== TG 16:0_38:6 ==

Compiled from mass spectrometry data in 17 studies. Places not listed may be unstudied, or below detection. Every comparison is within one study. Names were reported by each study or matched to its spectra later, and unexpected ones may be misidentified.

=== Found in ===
* blood plasma (Homo sapiens): 4 studies
* liver (Mus musculus): 2 studies
* blood serum (Homo sapiens): 1 study
* umbilical cord blood plasma (Homo sapiens): 1 study
* MCF-7 cells (Homo sapiens): 1 study
* T-47D cells (Homo sapiens): 1 study
* feces (Homo sapiens): 1 study
* A549 cells (Homo sapiens): 1 study
* T3M4 cells (Homo sapiens): 1 study
* bone marrow-derived macrophages (Mus musculus): 1 study
* liver tumor (Mus musculus): 1 study
* blood plasma (Mus musculus): 1 study
* white adipose tissue (Myotis lucifugus): 1 study
* liver (Rattus norvegicus): 1 study

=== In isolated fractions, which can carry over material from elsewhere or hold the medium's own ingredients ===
* SH-SY5Y cells, endolysosomes (Homo sapiens): 1 study

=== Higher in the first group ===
* long-chain triglyceride ketogenic diet vs control diet, in plasma of mice bearing A375 human melanoma xenografts: 3-fold (n=11)
* LCT-MCT ketogenic diet vs control diet, in plasma of mice bearing A375 human melanoma xenografts: 2.4-fold (n=10)
* long-chain triglyceride ketogenic diet vs control diet, in plasma of mice bearing WM3000 human melanoma xenografts: 4.8-fold (n=12)
* LCT-MCT ketogenic diet vs control diet, in plasma of mice bearing WM3000 human melanoma xenografts: 5.3-fold (n=12); this study has 2 more such comparisons
* acetylated LDL preload vs untreated, in bone marrow-derived macrophages from male C57BL/6J mice: 22-fold (n=4)
* TLR3 ligand (48 h) vs untreated, in bone marrow-derived macrophages from male C57BL/6J mice: 26-fold (n=4)
* TLR4 ligand (48 h) vs untreated, in bone marrow-derived macrophages from male C57BL/6J mice: 58-fold (n=4)
* TLR7 ligand (48 h) vs untreated, in bone marrow-derived macrophages from male C57BL/6J mice: 1.8-fold (n=4); this study has 4 more such comparisons
* TLR3 ligand (24 h) vs untreated, in bone marrow-derived macrophages differentiated in culture from C57BL/6J mice: 4.4-fold (n=4)
* TLR4 ligand (24 h) vs untreated, in bone marrow-derived macrophages differentiated in culture from C57BL/6J mice: 3.4-fold (n=4)
* TLR2 ligand (48 h) vs untreated, in bone marrow-derived macrophages differentiated in culture from C57BL/6J mice: 1.7-fold (n=4)
* TLR3 ligand (48 h) vs untreated, in bone marrow-derived macrophages differentiated in culture from C57BL/6J mice: 25-fold (n=4); this study has 3 more such comparisons
* TLR2 ligand (48 h) vs untreated, in bone marrow-derived macrophages from C57BL/6J mice: 2-fold (n=4)
* TLR3 ligand (48 h) vs untreated, in bone marrow-derived macrophages from C57BL/6J mice: 48-fold (n=4)
* TLR4 ligand (48 h) vs untreated, in bone marrow-derived macrophages from C57BL/6J mice: 27-fold (n=4)
* TLR7 ligand (48 h) vs untreated, in bone marrow-derived macrophages from C57BL/6J mice: 14-fold (n=4); this study has 2 more such comparisons
* interferon-beta vs untreated, in bone marrow-derived macrophages from C57BL/6J mice, wild-type: 2-fold (n=4)
* interferon-gamma vs untreated, in bone marrow-derived macrophages from C57BL/6J mice, wild-type: 2.2-fold (n=4)
* TLR3 ligand vs untreated, in bone marrow-derived macrophages from C57BL/6J mice, wild-type: 14-fold (n=4)
* TLR4 ligand vs untreated, in bone marrow-derived macrophages from C57BL/6J mice, wild-type: 9.1-fold (n=4); this study has 3 more such comparisons
* high fat diet vs control diet, both PBS injected, in liver of adult male C57BL/6N mice: 8.8-fold (n=4)
* giredestrant (7 days) vs DMSO, in human MCF-7 breast cancer cells: 1.9-fold (n=4)
* giredestrant (1 nM, 7 days) vs DMSO, in human MCF-7 breast cancer cells: 2.3-fold (n=4)
* giredestrant plus palbociclib (7 days) vs DMSO, in human MCF-7 breast cancer cells: 4.3-fold (n=4)

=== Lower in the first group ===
* chronic 10% CCl4 vs olive oil control, in liver of adult male mice: 1.8-fold (n=6)